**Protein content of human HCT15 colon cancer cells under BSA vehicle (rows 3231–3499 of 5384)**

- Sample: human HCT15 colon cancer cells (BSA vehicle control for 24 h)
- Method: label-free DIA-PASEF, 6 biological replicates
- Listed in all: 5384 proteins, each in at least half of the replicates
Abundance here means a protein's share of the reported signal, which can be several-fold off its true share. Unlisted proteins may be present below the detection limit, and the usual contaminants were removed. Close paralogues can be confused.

- FAM83H, Protein FAM83H [Q6ZRV2]; 34 ppm
- CTR9, RNA polymerase-associated protein CTR9 homolog [Q6PD62]; 34 ppm
- GTF2E2, Transcription initiation factor IIE subunit beta [P29084]; 34 ppm
- CXorf38, Uncharacterized protein CXorf38 [Q8TB03]; 34 ppm
- KDM2A, Lysine-specific demethylase 2A [Q9Y2K7]; 34 ppm
- TM9SF1, Transmembrane 9 superfamily member 1 [O15321]; 34 ppm
- GPT2, Alanine aminotransferase 2 [Q8TD30]; 34 ppm
- NOSIP, Nitric oxide synthase-interacting protein [Q9Y314]; 34 ppm
- SCYL1, N-terminal kinase-like protein [Q96KG9]; 34 ppm
- ITCH, E3 ubiquitin-protein ligase Itchy homolog [Q96J02]; 34 ppm
- DNAJC19, Mitochondrial import inner membrane translocase subunit TIM14 [Q96DA6]; 34 ppm
- DCAF13, DDB1- and CUL4-associated factor 13 [Q9NV06]; 34 ppm
- SLC35F2, Solute carrier family 35 member F2 [Q8IXU6]; 34 ppm
- DDX50, ATP-dependent RNA helicase DDX50 [Q9BQ39]; 34 ppm
- KRI1, Protein KRI1 homolog [Q8N9T8]; 34 ppm
- NECTIN2, Nectin-2 [Q92692]; 34 ppm
- HPCAL1, Hippocalcin-like protein 1 [P37235]; 34 ppm
- CEP97, Centrosomal protein of 97 kDa [Q8IW35]; 34 ppm
- MCU, Calcium uniporter protein, mitochondrial [Q8NE86]; 34 ppm
- SHPK, Sedoheptulokinase [Q9UHJ6]; 34 ppm
- PUM2, Pumilio homolog 2 [Q8TB72]; 34 ppm
- ARL5B, ADP-ribosylation factor-like protein 5B [Q96KC2]; 34 ppm
- OLR1, Oxidized low-density lipoprotein receptor 1 [P78380]; 34 ppm
- AFF4, AF4/FMR2 family member 4 [Q9UHB7]; 34 ppm
- STK38, Serine/threonine-protein kinase 38 [Q15208]; 34 ppm
- PPP2R5C, Serine/threonine-protein phosphatase 2A 56 kDa regulatory subunit gamma isoform [Q13362]; 34 ppm
- DHX33, ATP-dependent RNA helicase DHX33 [Q9H6R0]; 34 ppm
- KIF20B, Kinesin-like protein KIF20B [Q96Q89]; 34 ppm
- CCNC, Cyclin-C [P24863]; 34 ppm, detected in 5 of 6
- ANAPC4, Anaphase-promoting complex subunit 4 [Q9UJX5]; 34 ppm
- GALNT3, Polypeptide N-acetylgalactosaminyltransferase 3 [Q14435]; 34 ppm
- SURF6, Surfeit locus protein 6 [O75683]; 34 ppm
- NFS1, Cysteine desulfurase [Q9Y697]; 34 ppm
- BCAS2, Pre-mRNA-splicing factor SPF27 [O75934]; 34 ppm
- SH3GLB2, Endophilin-B2 [Q9NR46]; 34 ppm
- AGL, Glycogen debranching enzyme [P35573]; 33 ppm
- EXOC5, Exocyst complex component 5 [O00471]; 33 ppm
- NAGA, Alpha-N-acetylgalactosaminidase [P17050]; 33 ppm
- MTIF2, Translation initiation factor IF-2, mitochondrial [P46199]; 33 ppm
- ENO2, Gamma-enolase [P09104]; 33 ppm
- COX15, Heme A synthase COX15 [Q7KZN9]; 33 ppm
- MVD, Diphosphomevalonate decarboxylase [P53602]; 33 ppm
- ARL2BP, ADP-ribosylation factor-like protein 2-binding protein [Q9Y2Y0]; 33 ppm
- KAT8, Histone acetyltransferase KAT8 [Q9H7Z6]; 33 ppm, detected in 5 of 6
- PPP4R2, Serine/threonine-protein phosphatase 4 regulatory subunit 2 [Q9NY27]; 33 ppm
- MED27, Mediator of RNA polymerase II transcription subunit 27 [Q6P2C8]; 33 ppm
- SURF1, Surfeit locus protein 1 [Q15526]; 33 ppm
- RHOG, Rho-related GTP-binding protein RhoG [P84095]; 33 ppm
- MAN2B1, Lysosomal alpha-mannosidase [O00754]; 33 ppm
- ANKZF1, tRNA endonuclease ANKZF1 [Q9H8Y5]; 33 ppm
- TMTC3, Protein O-mannosyl-transferase TMTC3 [Q6ZXV5]; 33 ppm
- THOC7, THO complex subunit 7 [Q6I9Y2]; 33 ppm
- MPHOSPH10, U3 small nucleolar ribonucleoprotein protein MPP10 [O00566]; 33 ppm
- SNIP1, Smad nuclear-interacting protein 1 [Q8TAD8]; 33 ppm
- NPTN, Neuroplastin [Q9Y639]; 33 ppm
- CD320, CD320 antigen [Q9NPF0]; 33 ppm
- TAX1BP1, Tax1-binding protein 1 [Q86VP1]; 33 ppm
- COPS7B, COP9 signalosome complex subunit 7b [Q9H9Q2]; 33 ppm
- TP53I3, Quinone oxidoreductase PIG3 [Q53FA7]; 33 ppm
- PNPLA6, Patatin-like phospholipase domain-containing protein 6 [Q8IY17]; 33 ppm
- RAB27A, Ras-related protein Rab-27A [P51159]; 33 ppm
- CTTNBP2NL, CTTNBP2 N-terminal-like protein [Q9P2B4]; 33 ppm
- PDP1, [Pyruvate dehydrogenase [acetyl-transferring]]-phosphatase 1, mitochondrial [Q9P0J1]; 33 ppm
- DICER1, Endoribonuclease Dicer [Q9UPY3]; 33 ppm
- FIBP, Acidic fibroblast growth factor intracellular-binding protein [O43427]; 33 ppm
- HMGN1, Non-histone chromosomal protein HMG-14 [P05114]; 33 ppm
- GABARAPL2, Gamma-aminobutyric acid receptor-associated protein-like 2 [P60520]; 33 ppm
- PHRF1, PHD and RING finger domain-containing protein 1 [Q9P1Y6]; 33 ppm
- WDR33, pre-mRNA 3' end processing protein WDR33 [Q9C0J8]; 33 ppm
- APOBEC3B, DNA dC->dU-editing enzyme APOBEC-3B [Q9UH17]; 33 ppm
- EYA3, Protein phosphatase EYA3 [Q99504]; 33 ppm
- GAMT, Guanidinoacetate N-methyltransferase [Q14353]; 33 ppm
- DCAF8, DDB1- and CUL4-associated factor 8 [Q5TAQ9]; 33 ppm
- NEK7, Serine/threonine-protein kinase Nek7 [Q8TDX7]; 33 ppm
- NOA1, Nitric oxide-associated protein 1 [Q8NC60]; 33 ppm
- STAT5B, Signal transducer and activator of transcription 5B [P51692]; 33 ppm
- DDRGK1, DDRGK domain-containing protein 1 [Q96HY6]; 33 ppm
- S100A13, Protein S100-A13 [Q99584]; 33 ppm
- GALM, Galactose mutarotase [Q96C23]; 33 ppm
- TRIM26, Tripartite motif-containing protein 26 [Q12899]; 33 ppm
- RNF2, E3 ubiquitin-protein ligase RING2 [Q99496]; 33 ppm
- SUPT7L, STAGA complex 65 subunit gamma [O94864]; 33 ppm
- MED15, Mediator of RNA polymerase II transcription subunit 15 [Q96RN5]; 33 ppm
- INTS14, Integrator complex subunit 14 [Q96SY0]; 32 ppm
- PIN4, Peptidyl-prolyl cis-trans isomerase NIMA-interacting 4 [Q9Y237]; 32 ppm
- ALCAM, CD166 antigen [Q13740]; 32 ppm
- DLGAP4, Disks large-associated protein 4 [Q9Y2H0]; 32 ppm
- NMRAL1, NmrA-like family domain-containing protein 1 [Q9HBL8]; 32 ppm
- SPG21, Maspardin [Q9NZD8]; 32 ppm
- PRPF38A, Pre-mRNA-splicing factor 38A [Q8NAV1]; 32 ppm
- GID8, Glucose-induced degradation protein 8 homolog [Q9NWU2]; 32 ppm
- EDC3, Enhancer of mRNA-decapping protein 3 [Q96F86]; 32 ppm
- NR2F2, COUP transcription factor 2 [P24468]; 32 ppm
- DUS3L, tRNA-dihydrouridine(47) synthase [NAD(P)(+)]-like [Q96G46]; 32 ppm
- AKAP8, A-kinase anchor protein 8 [O43823]; 32 ppm
- CARHSP1, Calcium-regulated heat-stable protein 1 [Q9Y2V2]; 32 ppm
- TERF2IP, Telomeric repeat-binding factor 2-interacting protein 1 [Q9NYB0]; 32 ppm
- CCDC25, Coiled-coil domain-containing protein 25 [Q86WR0]; 32 ppm
- ABCB7, Iron-sulfur clusters transporter ABCB7, mitochondrial [O75027]; 32 ppm
- RPAP2, Putative RNA polymerase II subunit B1 CTD phosphatase RPAP2 [Q8IXW5]; 32 ppm
- MGAT1, Alpha-1,3-mannosyl-glycoprotein 2-beta-N-acetylglucosaminyltransferase [P26572]; 32 ppm
- EXD2, Exonuclease 3'-5' domain-containing protein 2 [Q9NVH0]; 32 ppm
- UQCRB, Cytochrome b-c1 complex subunit 7 [P14927]; 32 ppm
- MIEF1, Mitochondrial ribosome and complex I assembly factor AltMIEF1 [L0R8F8]; 32 ppm
- POLR3C, DNA-directed RNA polymerase III subunit RPC3 [Q9BUI4]; 32 ppm
- MYO5B, Unconventional myosin-Vb [Q9ULV0]; 32 ppm
- PAAF1, Proteasomal ATPase-associated factor 1 [Q9BRP4]; 32 ppm
- BAG3, BAG family molecular chaperone regulator 3 [O95817]; 32 ppm
- ERCC3, General transcription and DNA repair factor IIH helicase/translocase subunit XPB [P19447]; 32 ppm
- GADD45GIP1, Large ribosomal subunit protein mL64 [Q8TAE8]; 32 ppm
- CCNT1, Cyclin-T1 [O60563]; 32 ppm
- PDCD2L, Programmed cell death protein 2-like [Q9BRP1]; 32 ppm
- LYSMD2, LysM and putative peptidoglycan-binding domain-containing protein 2 [Q8IV50]; 32 ppm
- TRUB1, Pseudouridylate synthase TRUB1 [Q8WWH5]; 32 ppm
- YIPF6, Protein YIPF6 [Q96EC8]; 32 ppm
- SEC24B, Protein transport protein Sec24B [O95487]; 32 ppm
- RHOT1, Mitochondrial Rho GTPase 1 [Q8IXI2]; 32 ppm
- COG6, Conserved oligomeric Golgi complex subunit 6 [Q9Y2V7]; 32 ppm
- MIEN1, Migration and invasion enhancer 1 [Q9BRT3]; 32 ppm
- STIM2, Stromal interaction molecule 2 [Q9P246]; 32 ppm
- GPD1L, Glycerol-3-phosphate dehydrogenase 1-like protein [Q8N335]; 32 ppm
- CASK, Peripheral plasma membrane protein CASK [O14936]; 32 ppm
- PNPO, Pyridoxine-5'-phosphate oxidase [Q9NVS9]; 32 ppm
- STEAP3, Metalloreductase STEAP3 [Q658P3]; 32 ppm
- CNOT3, CCR4-NOT transcription complex subunit 3 [O75175]; 32 ppm
- RAB12, Ras-related protein Rab-12 [Q6IQ22]; 32 ppm
- NIP7, 60S ribosome subunit biogenesis protein NIP7 homolog [Q9Y221]; 32 ppm
- NECAP1, Adaptin ear-binding coat-associated protein 1 [Q8NC96]; 32 ppm
- GPHN, Gephyrin [Q9NQX3]; 32 ppm
- COQ8B, Atypical kinase COQ8B, mitochondrial [Q96D53]; 32 ppm
- MED18, Mediator of RNA polymerase II transcription subunit 18 [Q9BUE0]; 32 ppm
- NCDN, Neurochondrin [Q9UBB6]; 32 ppm
- AP1G2, AP-1 complex subunit gamma-like 2 [O75843]; 32 ppm
- GPAA1, GPI-anchor transamidase component GPAA1 [O43292]; 32 ppm
- MED6, Mediator of RNA polymerase II transcription subunit 6 [O75586]; 31 ppm
- EXOC7, Exocyst complex component 7 [Q9UPT5]; 31 ppm
- KNTC1, Kinetochore-associated protein 1 [P50748]; 31 ppm
- PRNP, Major prion protein [P04156]; 31 ppm
- USP19, Ubiquitin carboxyl-terminal hydrolase 19 [O94966]; 31 ppm
- UNC13D, Protein unc-13 homolog D [Q70J99]; 31 ppm
- FNBP4, Formin-binding protein 4 [Q8N3X1]; 31 ppm
- INTS12, Integrator complex subunit 12 [Q96CB8]; 31 ppm
- TESC, Calcineurin B homologous protein 3 [Q96BS2]; 31 ppm
- OTUD7B, OTU domain-containing protein 7B [Q6GQQ9]; 31 ppm
- WDR6, tRNA (34-2'-O)-methyltransferase regulator WDR6 [Q9NNW5]; 31 ppm
- QPRT, Nicotinate-nucleotide pyrophosphorylase [carboxylating] [Q15274]; 31 ppm
- PEX3, Peroxisomal biogenesis factor 3 [P56589]; 31 ppm
- APBB2, Amyloid beta precursor protein binding family B member 2 [Q92870]; 31 ppm
- SMG8, Nonsense-mediated mRNA decay factor SMG8 [Q8ND04]; 31 ppm
- MBD3, Methyl-CpG-binding domain protein 3 [O95983]; 31 ppm
- MKRN2, E3 ubiquitin-protein ligase makorin-2 [Q9H000]; 31 ppm
- CTSA, Lysosomal protective protein [P10619]; 31 ppm
- BUB1B, Mitotic checkpoint serine/threonine-protein kinase BUB1 beta [O60566]; 31 ppm
- MGAT2, Alpha-1,6-mannosyl-glycoprotein 2-beta-N-acetylglucosaminyltransferase [Q10469]; 31 ppm, detected in 5 of 6
- PTER, N-acetyltaurine hydrolase [Q96BW5]; 31 ppm
- XRN1, 5'-3' exoribonuclease 1 [Q8IZH2]; 31 ppm
- ORC6, Origin recognition complex subunit 6 [Q9Y5N6]; 31 ppm, detected in 5 of 6
- MEA1, Male-enhanced antigen 1 [Q16626]; 31 ppm
- BET1L, BET1-like protein [Q9NYM9]; 31 ppm
- CDC45, Cell division control protein 45 homolog [O75419]; 31 ppm
- PCCA, Propionyl-CoA carboxylase alpha chain, mitochondrial [P05165]; 31 ppm
- BAG5, BAG family molecular chaperone regulator 5 [Q9UL15]; 31 ppm
- DPP7, Dipeptidyl peptidase 2 [Q9UHL4]; 31 ppm
- MAP3K20, Mitogen-activated protein kinase kinase kinase 20 [Q9NYL2]; 31 ppm
- PALLD, Palladin [Q8WX93]; 31 ppm
- TMEM59, Transmembrane protein 59 [Q9BXS4]; 31 ppm
- MRPL14, Large ribosomal subunit protein uL14m [Q6P1L8]; 31 ppm
- L1RE1, LINE-1 retrotransposable element ORF1 protein [Q9UN81]; 31 ppm
- PIK3C2A, Phosphatidylinositol 4-phosphate 3-kinase C2 domain-containing subunit alpha [O00443]; 31 ppm
- YTHDF1, YTH domain-containing family protein 1 [Q9BYJ9]; 31 ppm
- BAZ2A, Bromodomain adjacent to zinc finger domain protein 2A [Q9UIF9]; 31 ppm
- GPN1, GPN-loop GTPase 1 [Q9HCN4]; 31 ppm
- CPNE2, Copine-2 [Q96FN4]; 31 ppm
- COMMD8, COMM domain-containing protein 8 [Q9NX08]; 31 ppm
- C8orf33, UPF0488 protein C8orf33 [Q9H7E9]; 31 ppm
- GLT8D1, Glycosyltransferase 8 domain-containing protein 1 [Q68CQ7]; 31 ppm
- PTPRG, Receptor-type tyrosine-protein phosphatase gamma [P23470]; 31 ppm
- TENM3, Teneurin-3 [Q9P273]; 31 ppm
- ZMIZ1, Zinc finger MIZ domain-containing protein 1 [Q9ULJ6]; 31 ppm
- LYRM7, Complex III assembly factor LYRM7 [Q5U5X0]; 31 ppm
- MFN2, Mitofusin-2 [O95140]; 31 ppm
- THOC5, THO complex subunit 5 [Q13769]; 31 ppm
- PBRM1, Protein polybromo-1 [Q86U86]; 31 ppm
- BMP2K, BMP-2-inducible protein kinase [Q9NSY1]; 31 ppm, detected in 4 of 6
- ADO, 2-aminoethanethiol dioxygenase [Q96SZ5]; 31 ppm
- MAVS, Mitochondrial antiviral-signaling protein [Q7Z434]; 31 ppm
- METTL5, rRNA N(6)-adenosine-methyltransferase METTL5 [Q9NRN9]; 31 ppm
- DHX34, Probable ATP-dependent RNA helicase DHX34 [Q14147]; 31 ppm
- SPOUT1, 28S rRNA (uridine-N(3))-methyltransferase [Q5T280]; 31 ppm
- JUNB, Transcription factor JunB [P17275]; 31 ppm
- TAF15, TATA-binding protein-associated factor 2N [Q92804]; 31 ppm
- RAP2C, Ras-related protein Rap-2c [Q9Y3L5]; 31 ppm
- LAMTOR3, Ragulator complex protein LAMTOR3 [Q9UHA4]; 30 ppm
- CCNL1, Cyclin-L1 [Q9UK58]; 30 ppm
- NUDT1, Oxidized purine nucleoside triphosphate hydrolase [P36639]; 30 ppm
- ESF1, ESF1 homolog [Q9H501]; 30 ppm
- GLYR1, Cytokine-like nuclear factor N-PAC [Q49A26]; 30 ppm
- IFT56, Intraflagellar transport protein 56 [A0AVF1]; 30 ppm, detected in 4 of 6
- YY1, Transcriptional repressor protein YY1 [P25490]; 30 ppm
- RANBP6, Ran-binding protein 6 [O60518]; 30 ppm
- PFDN1, Prefoldin subunit 1 [O60925]; 30 ppm
- TTI1, TELO2-interacting protein 1 homolog [O43156]; 30 ppm
- EXOC1, Exocyst complex component 1 [Q9NV70]; 30 ppm
- SLC25A19, Mitochondrial thiamine pyrophosphate carrier [Q9HC21]; 30 ppm
- METTL14, N(6)-adenosine-methyltransferase non-catalytic subunit METTL14 [Q9HCE5]; 30 ppm
- SBF1, Myotubularin-related protein 5 [O95248]; 30 ppm
- RABGEF1, Rab5 GDP/GTP exchange factor [Q9UJ41]; 30 ppm
- SLC4A2, Anion exchange protein 2 [P04920]; 30 ppm
- PSME3IP1, PSME3-interacting protein [Q9GZU8]; 30 ppm
- RBM34, RNA-binding protein 34 [P42696]; 30 ppm
- LNPK, Endoplasmic reticulum junction formation protein lunapark [Q9C0E8]; 30 ppm
- PRAF2, PRA1 family protein 2 [O60831]; 30 ppm
- CBL, E3 ubiquitin-protein ligase CBL [P22681]; 30 ppm
- MRPL10, Large ribosomal subunit protein uL10m [Q7Z7H8]; 30 ppm
- COQ6, Ubiquinone biosynthesis monooxygenase COQ6, mitochondrial [Q9Y2Z9]; 30 ppm
- GCLC, Glutamate--cysteine ligase catalytic subunit [P48506]; 30 ppm
- OSTF1, Osteoclast-stimulating factor 1 [Q92882]; 30 ppm
- RDH13, Retinol dehydrogenase 13 [Q8NBN7]; 30 ppm
- ARPP19, cAMP-regulated phosphoprotein 19 [P56211]; 30 ppm
- PARD6B, Partitioning defective 6 homolog beta [Q9BYG5]; 30 ppm
- NADK2, NAD kinase 2, mitochondrial [Q4G0N4]; 30 ppm
- LRRC1, Leucine-rich repeat-containing protein 1 [Q9BTT6]; 30 ppm
- MRPS31, Small ribosomal subunit protein mS31 [Q92665]; 30 ppm
- TTC39B, Tetratricopeptide repeat protein 39B [Q5VTQ0]; 30 ppm, detected in 5 of 6
- SRA1, Steroid receptor RNA activator 1 [Q9HD15]; 30 ppm
- NAPG, Gamma-soluble NSF attachment protein [Q99747]; 30 ppm
- PNISR, Arginine/serine-rich protein PNISR [Q8TF01]; 30 ppm, detected in 4 of 6
- SCP2, Sterol carrier protein 2 [P22307]; 30 ppm
- MORF4L2, Mortality factor 4-like protein 2 [Q15014]; 30 ppm
- NCR3LG1, Natural cytotoxicity triggering receptor 3 ligand 1 [Q68D85]; 30 ppm
- MAP4K4, Mitogen-activated protein kinase kinase kinase kinase 4 [O95819]; 30 ppm
- AUH, Methylglutaconyl-CoA hydratase, mitochondrial [Q13825]; 30 ppm
- LRP8, Low-density lipoprotein receptor-related protein 8 [Q14114]; 30 ppm, detected in 5 of 6
- DNAAF10, Dynein axonemal assembly factor 10 [Q96MX6]; 30 ppm
- PRC1, Protein regulator of cytokinesis 1 [O43663]; 30 ppm
- HYPK, Huntingtin-interacting protein K [Q9NX55]; 30 ppm
- NDUFS4, NADH dehydrogenase [ubiquinone] iron-sulfur protein 4, mitochondrial [O43181]; 30 ppm
- CMAS, N-acylneuraminate cytidylyltransferase [Q8NFW8]; 30 ppm
- C11orf68, UPF0696 protein C11orf68 [Q9H3H3]; 30 ppm
- CIAO1, Probable cytosolic iron-sulfur protein assembly protein CIAO1 [O76071]; 30 ppm
- METTL26, Methyltransferase-like 26 [Q96S19]; 30 ppm
- GTF2A1, Transcription initiation factor IIA subunit 1 [P52655]; 30 ppm
- CDH3, Cadherin-3 [P22223]; 30 ppm
- TSSC4, U5 small nuclear ribonucleoprotein TSSC4 [Q9Y5U2]; 30 ppm
- INPP1, Inositol polyphosphate 1-phosphatase [P49441]; 30 ppm
- PI4K2B, Phosphatidylinositol 4-kinase type 2-beta [Q8TCG2]; 30 ppm
- WDR76, WD repeat-containing protein 76 [Q9H967]; 30 ppm
- RHOBTB3, Rho-related BTB domain-containing protein 3 [O94955]; 30 ppm, detected in 4 of 6
- DNASE2, Deoxyribonuclease-2-alpha [O00115]; 30 ppm
- PCCB, Propionyl-CoA carboxylase beta chain, mitochondrial [P05166]; 29 ppm
- ELF1, ETS-related transcription factor Elf-1 [P32519]; 29 ppm
- PITHD1, PITH domain-containing protein 1 [Q9GZP4]; 29 ppm
- OS9, Protein OS-9 [Q13438]; 29 ppm
- SPAG5, Sperm-associated antigen 5 [Q96R06]; 29 ppm
- ATG5, Autophagy protein 5 [Q9H1Y0]; 29 ppm
- SOX9, Transcription factor SOX-9 [P48436]; 29 ppm
- ATPAF2, ATP synthase mitochondrial F1 complex assembly factor 2 [Q8N5M1]; 29 ppm
- BAZ1A, Bromodomain adjacent to zinc finger domain protein 1A [Q9NRL2]; 29 ppm
- NSMCE2, E3 SUMO-protein ligase NSE2 [Q96MF7]; 29 ppm, detected in 4 of 6
- NCAPD3, Condensin-2 complex subunit D3 [P42695]; 29 ppm
- YTHDC1, YTH domain-containing protein 1 [Q96MU7]; 29 ppm
- ATXN3, Ataxin-3 [P54252]; 29 ppm
- ANO10, Anoctamin-10 [Q9NW15]; 29 ppm
- COA7, Cytochrome c oxidase assembly factor 7 [Q96BR5]; 29 ppm
- CHM, Rab proteins geranylgeranyltransferase component A 1 [P24386]; 29 ppm, detected in 4 of 6
- QTRT2, Queuine tRNA-ribosyltransferase accessory subunit 2 [Q9H974]; 29 ppm
- ISY1, Pre-mRNA-splicing factor ISY1 homolog [Q9ULR0]; 29 ppm
- GOLGA7, Golgin subfamily A member 7 [Q7Z5G4]; 29 ppm
- WASHC4, WASH complex subunit 4 [Q2M389]; 29 ppm